XP_020957143.1 fibrinogen alpha chain isoform X2 in Sus scrofa

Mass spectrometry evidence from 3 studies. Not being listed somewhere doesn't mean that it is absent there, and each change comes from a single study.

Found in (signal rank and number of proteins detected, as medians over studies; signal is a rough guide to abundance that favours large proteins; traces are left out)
* mandibular alveolar bone: rank 41 of 400 (1 study)
* maxillary alveolar bone: rank 46 of 430 (1 study)
* heart: rank 260 of 1300 (2 studies, 230 to 280)
* triceps brachii muscle: rank 290 of 950 (1 study)
* biceps femoris muscle: rank 360 of 910 (1 study)

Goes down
* GHR knockout vs wild type, in heart of domestic pigs: 1.7× (n=8)